# A0A6B0V7P1 – Putative tumor protein d52 family in Ixodes ricinus

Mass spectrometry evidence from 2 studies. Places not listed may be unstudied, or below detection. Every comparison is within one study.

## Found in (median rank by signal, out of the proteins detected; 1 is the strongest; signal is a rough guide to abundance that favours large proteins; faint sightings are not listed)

midgut	no. 240 of 430 (1 study)

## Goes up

midgut of adult female Ixodes ricinus ticks; 4 days after detachment vs unfed: 5.4x (n=3)
midgut of adult female Ixodes ricinus ticks; 6 days after detachment vs unfed: 5x (n=3)